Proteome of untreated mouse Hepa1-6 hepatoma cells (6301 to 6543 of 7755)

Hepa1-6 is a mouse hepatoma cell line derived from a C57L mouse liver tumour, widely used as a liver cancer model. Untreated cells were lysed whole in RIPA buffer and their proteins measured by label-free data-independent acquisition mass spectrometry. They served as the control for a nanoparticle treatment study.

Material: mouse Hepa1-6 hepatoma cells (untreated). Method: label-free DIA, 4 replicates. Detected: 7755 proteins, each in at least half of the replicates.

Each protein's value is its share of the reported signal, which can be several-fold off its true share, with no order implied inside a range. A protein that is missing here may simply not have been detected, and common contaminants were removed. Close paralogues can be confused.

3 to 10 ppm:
• Arhgap21 (Rho GTPase-activating protein 21)
• Atp5mc1 (ATP synthase F(0) complex subunit C1, mitochondrial)
• Bicral (BRD4-interacting chromatin-remodeling complex-associated protein-like)
• Cdc25c (M-phase inducer phosphatase 3)
• Cenph (Centromere protein H)
• Cenpt (Centromere protein T)
• Chchd2 (Coiled-coil-helix-coiled-coil-helix domain-containing protein 2)
• Cited2 (Cbp/p300-interacting transactivator 2)
• Cpne2 (Copine-2)
• Crisp1 (Cysteine-rich secretory protein 1)
• Dipk1a (Divergent protein kinase domain 1A)
• Dpp8 (Dipeptidyl peptidase 8)
• Fam20c (Extracellular serine/threonine protein kinase FAM20C)
• Fam89a (Protein FAM89A)
• Fgfr4 (Fibroblast growth factor receptor 4)
• Flt4 (Vascular endothelial growth factor receptor 3)
• Gkap1 (G kinase-anchoring protein 1)
• Gpbp1 (Vasculin)
• Hbegf (Proheparin-binding EGF-like growth factor)
• Ift80 (Intraflagellar transport protein 80 homolog)
• Kctd10 (BTB/POZ domain-containing adapter for CUL3-mediated RhoA degradation protein 3)
• Kctd20 (BTB/POZ domain-containing protein KCTD20)
• Kif7 (Kinesin-like protein KIF7)
• Mif4gd (MIF4G domain-containing protein)
• Nbeal2 (Neurobeachin-like protein 2)
• Ntpcr (Cancer-related nucleoside-triphosphatase homolog)
• Nuak1 (NUAK family SNF1-like kinase 1)
• Nup42 (Nucleoporin NUP42)
• Pccb (Propionyl-CoA carboxylase beta chain, mitochondrial)
• Pfkfb1 (6-phosphofructo-2-kinase/fructose-2,6-bisphosphatase 1)
• Pnpla2 (Patatin-like phospholipase domain-containing protein 2)
• Qsox1 (Sulfhydryl oxidase 1)
• Rel (Proto-oncogene c-Rel)
• Rxylt1 (Ribitol-5-phosphate xylosyltransferase 1)
• Shroom3 (Protein Shroom3)
• Sinhcaf (SIN3-HDAC complex-associated factor)
• Slc35f5 (Solute carrier family 35 member F5)
• Smpd3 (Sphingomyelin phosphodiesterase 3)
• Snx24 (Sorting nexin-24)
• Spred2 (Sprouty-related, EVH1 domain-containing protein 2)
• Syf2 (Pre-mRNA-splicing factor SYF2)
• Tmem161a (Transmembrane protein 161A)
• Trafd1 (TRAF-type zinc finger domain-containing protein 1)
• Ubac1 (Ubiquitin-associated domain-containing protein 1)
• Unc119 (Protein unc-119 homolog A)
• Wsb1 (WD repeat and SOCS box-containing protein 1)
• Wwp1 (NEDD4-like E3 ubiquitin-protein ligase WWP1)
• Zbtb1 (Zinc finger and BTB domain-containing protein 1)
• Zmiz2 (Zinc finger MIZ domain-containing protein 2)
• Znf106 (Zinc finger protein 106)

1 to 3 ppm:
• Abcc1 (Multidrug resistance-associated protein 1)
• Acad10 (Acyl-CoA dehydrogenase family member 10)
• Adgra3 (Adhesion G protein-coupled receptor A3)
• Adgre5 (Adhesion G protein-coupled receptor E5)
• Adh7 (All-trans-retinol dehydrogenase [NAD(+)] ADH7)
• Alg12 (Dol-P-Man:Man(7)GlcNAc(2)-PP-Dol alpha-1,6-mannosyltransferase)
• Alg13 (UDP-N-acetylglucosamine transferase subunit ALG13)
• Ambra1 (Activating molecule in BECN1-regulated autophagy protein 1)
• Anapc13 (Anaphase-promoting complex subunit 13)
• Ankrd26 (Ankyrin repeat domain-containing protein 26)
• Arf1 (ADP-ribosylation factor 1)
• Arl5b (ADP-ribosylation factor-like protein 5B)
• Ash1l (Histone-lysine N-methyltransferase ASH1L)
• Atp23 (Mitochondrial inner membrane protease ATP23 homolog)
• B9d2 (B9 domain-containing protein 2)
• Babam1 (BRISC and BRCA1-A complex member 1)
• Bap1 (Ubiquitin carboxyl-terminal hydrolase BAP1)
• Baz2b (Bromodomain adjacent to zinc finger domain protein 2B)
• Bcl6 (B-cell lymphoma 6 protein homolog)
• Bicra (BRD4-interacting chromatin-remodeling complex-associated protein)
• Bsdc1 (BSD domain-containing protein 1)
• Calcrl (Calcitonin gene-related peptide type 1 receptor)
• Ccnyl1 (Cyclin-Y-like protein 1)
• Cdca5 (Sororin)
• Cenpu (Centromere protein U)
• Cep290 (Centrosomal protein of 290 kDa)
• Chsy1 (Chondroitin sulfate synthase 1)
• Cir1 (Corepressor interacting with RBPJ 1)
• Cntrob (Centrobin)
• Cox16 (Cytochrome c oxidase assembly protein COX16 homolog, mitochondrial)
• Crtc2 (CREB-regulated transcription coactivator 2)
• Crtc3 (CREB-regulated transcription coactivator 3)
• Crybg3 (Beta/gamma crystallin domain-containing protein 3)
• Ctif (CBP80/20-dependent translation initiation factor)
• Dapk1 (Death-associated protein kinase 1)
• Dclre1a (DNA cross-link repair 1A protein)
• Dcun1d2 (DCN1-like protein 2)
• Def8 (Differentially expressed in FDCP 8)
• Depdc7 (DEP domain-containing protein 7)
• Dhrs11 (Dehydrogenase/reductase SDR family member 11)
• Dnajb9 (DnaJ homolog subfamily B member 9)
• Dock6 (Dedicator of cytokinesis protein 6)
• Dtwd1 (tRNA-uridine aminocarboxypropyltransferase 1)
• Dusp14 (Dual specificity protein phosphatase 14)
• Edem2 (ER degradation-enhancing alpha-mannosidase-like protein 2)
• Eef1akmt4 (EEF1A lysine methyltransferase 4)
• Eme1 (Structure-specific endonuclease subunit EME1)
• Epn3 (Epsin-3)
• Ext1 (Exostosin-1)
• Fam110a (Protein FAM110A)
• Fam20a (Pseudokinase FAM20A)
• Fancg (Fanconi anemia group G protein homolog)
• Fgd6 (FYVE, RhoGEF and PH domain-containing protein 6)
• Fsd1l (FSD1-like protein)
• Gan (Gigaxonin)
• Garem1 (GRB2-associated and regulator of MAPK protein)
• Get1 (Guided entry of tail-anchored proteins factor 1)
• Ggnbp2 (Gametogenetin-binding protein 2)
• Ghdc (GH3 domain-containing protein)
• Glyat (Glycine N-acyltransferase)
• Gmnn (Geminin)
• Gorab (RAB6-interacting golgin)
• Gpalpp1 (GPALPP motifs-containing protein 1)
• Gtpbp3 (5-taurinomethyluridine-[tRNA] synthase subunit GTPB3, mitochondrial)
• Habp4 (Intracellular hyaluronan-binding protein 4)
• Icmt (Protein-S-isoprenylcysteine O-methyltransferase)
• Il22ra1 (Interleukin-22 receptor subunit alpha-1)
• Inava (Innate immunity activator protein)
• Ipo13 (Importin-13)
• Irf6 (Interferon regulatory factor 6)
• Ivl (Involucrin)
• Jmy (Junction-mediating and -regulatory protein)
• Kat8 (Histone acetyltransferase KAT8)
• Kdelr2 (ER lumen protein-retaining receptor 2)
• Kdm4a (Lysine-specific demethylase 4A)
• Kdm6a (Lysine-specific demethylase 6A)
• Lamc2 (Laminin subunit gamma-2)
• Laptm4b (Lysosomal-associated transmembrane protein 4B)
• Lgalsl (Galectin-related protein)
• Lipt1 (Lipoyl amidotransferase LIPT1, mitochondrial)
• Lrrc58 (Leucine-rich repeat-containing protein 58)
• Lto1 (Protein LTO1 homolog)
• Maf1 (Repressor of RNA polymerase III transcription MAF1 homolog)
• Map1lc3a (Microtubule-associated protein 1 light chain 3 alpha)
• Marchf6 (E3 ubiquitin-protein ligase MARCHF6)
• Mecp2 (Methyl-CpG-binding protein 2)
• Meis3 (Homeobox protein Meis3)
• Mettl14 (N(6)-adenosine-methyltransferase non-catalytic subunit METTL14)
• Mfsd14b (Hippocampus abundant transcript-like protein 1)
• Mfsd5 (Molybdate-anion transporter)
• Mfsd6 (Major facilitator superfamily domain-containing protein 6)
• Mis12 (Protein MIS12 homolog)
• Mknk1 (MAP kinase-interacting serine/threonine-protein kinase 1)
• Mmgt2 (Membrane magnesium transporter 2)
• Mms22l (Protein MMS22-like)
• Mnd1 (Meiotic nuclear division protein 1 homolog)
• Mocs1 (Molybdenum cofactor biosynthesis protein 1)
• Mrgbp (MRG/MORF4L-binding protein)
• Msantd3 (Myb/SANT-like DNA-binding domain-containing protein 3)
• Mterf3 (Transcription termination factor 3, mitochondrial)
• Mtfp1 (Mitochondrial fission process protein 1)
• Naa40 (N-alpha-acetyltransferase 40)
• Nepro (Nucleolus and neural progenitor protein)
• Nfrkb (Nuclear factor related to kappa-B-binding protein)
• Ninj1 (Ninjurin-1)
• Nktr (NK-tumor recognition protein)
• Nprl3 (GATOR1 complex protein NPRL3)
• Nsd2 (Histone-lysine N-methyltransferase NSD2)
• Osgepl1 (tRNA N6-adenosine threonylcarbamoyltransferase, mitochondrial)
• Pagr1a (PAXIP1-associated glutamate-rich protein 1A)
• Pak6 (Serine/threonine-protein kinase PAK 6)
• Parp2 (Poly [ADP-ribose] polymerase 2)
• Parp9 (Protein mono-ADP-ribosyltransferase PARP9)
• Pde4d (3',5'-cyclic-AMP phosphodiesterase 4D)
• Pidd1 (p53-induced death domain-containing protein 1)
• Piezo1 (Piezo-type mechanosensitive ion channel component 1)
• Pigu (GPI-anchor transamidase component PIGU)
• Pkmyt1 (Membrane-associated tyrosine- and threonine-specific cdc2-inhibitory kinase)
• Pknox1 (Homeobox protein PKNOX1)
• Pkp2 (Plakophilin-2)
• Plekha2 (Pleckstrin homology domain-containing family A member 2)
• Pof1b (Protein POF1B)
• Pole2 (DNA polymerase epsilon subunit 2)
• Polg (DNA polymerase subunit gamma-1)
• Poli (DNA polymerase iota)
• Pomt1 (Protein O-mannosyl-transferase 1)
• Prcp (Lysosomal Pro-X carboxypeptidase)
• Prmt9 (Protein arginine N-methyltransferase 9)
• Q8BN57 (Protein C3orf33 homolog)
• Q8C708 (Transmembrane protein C16orf54 homolog)
• Q91Z58 (Uncharacterized protein C6orf132 homolog)
• R3hdm2 (R3H domain-containing protein 2)
• Rab3a (Ras-related protein Rab-3A)
• Rai1 (Retinoic acid-induced protein 1)
• Rap1gap (Rap1 GTPase-activating protein 1)
• Rlim (E3 ubiquitin-protein ligase RLIM)
• Rrp36 (Ribosomal RNA processing protein 36 homolog)
• Rundc3a (RUN domain-containing protein 3A)
• Rxrb (Retinoic acid receptor RXR-beta)
• Sbno2 (Protein strawberry notch homolog 2)
• Sec61a2 (Protein transport protein Sec61 subunit alpha isoform 2)
• Sgk1 (Serine/threonine-protein kinase Sgk1)
• Ska3 (SKA complex subunit 3)
• Slc39a6 (Zinc transporter ZIP6)
• Smyd4 (Protein-lysine N-methyltransferase SMYD4)
• Snx21 (Sorting nexin-21)
• Spire2 (Protein spire homolog 2)
• Sppl3 (Signal peptide peptidase-like 3)
• Ss18 (Protein SSXT)
• Strada (STE20-related kinase adapter protein alpha)
• Strip2 (Striatin-interacting proteins 2)
• Suds3 (Sin3 histone deacetylase corepressor complex component SDS3)
• Syt13 (Synaptotagmin-13)
• Taf1 (Transcription initiation factor TFIID subunit 1)
• Taf12 (Transcription initiation factor TFIID subunit 12)
• Tcf4 (Transcription factor 4)
• Tfcp2 (Alpha-globin transcription factor CP2)
• Tfdp1 (Transcription factor Dp-1)
• Tfeb (Transcription factor EB)
• Thap11 (THAP domain-containing protein 11)
• Thnsl2 (Threonine synthase-like 2)
• Tmc6 (Transmembrane channel-like protein 6)
• Tmem115 (Transmembrane protein 115)
• Tmem222 (Transmembrane protein 222)
• Tmem63a (Mechanosensitive cation channel TMEM63A)
• Tmub2 (Transmembrane and ubiquitin-like domain-containing protein 2)
• Tnk2 (Activated CDC42 kinase 1)
• Traf3ip1 (TRAF3-interacting protein 1)
• Traf4 (TNF receptor-associated factor 4)
• Trim59 (Tripartite motif-containing protein 59)
• Troap (Tastin)
• Tspyl1 (Testis-specific Y-encoded-like protein 1)
• Ttll4 (Tubulin monoglutamylase TTLL4)
• Tug1 (Taurine up-regulated 1 protein)
• Txndc11 (Thioredoxin domain-containing protein 11)
• Uimc1 (BRCA1-A complex subunit RAP80)
• Usp18 (Ubl carboxyl-terminal hydrolase 18)
• Usp32 (Ubiquitin carboxyl-terminal hydrolase 32)
• Usp38 (Ubiquitin carboxyl-terminal hydrolase 38)
• Usp6nl (USP6 N-terminal-like protein)
• Vkorc1l1 (Vitamin K epoxide reductase complex subunit 1-like protein 1)
• Wac (WW domain-containing adapter protein with coiled-coil)
• Wdr54 (WD repeat-containing protein 54)
• Wdr59 (GATOR2 complex protein WDR59)
• Wee1 (Wee1-like protein kinase)
• Wipi1 (WD repeat domain phosphoinositide-interacting protein 1)
• Xpr1 (Solute carrier family 53 member 1)
• Zbtb11 (Zinc finger and BTB domain-containing protein 11)
• Zer1 (Protein zer-1 homolog)
• Znf346 (Zinc finger protein 346)
• Znf787 (Zinc finger protein 787)
• Znf865 (Zinc finger protein 865)
• Zscan26 (Zinc finger and SCAN domain-containing protein 26)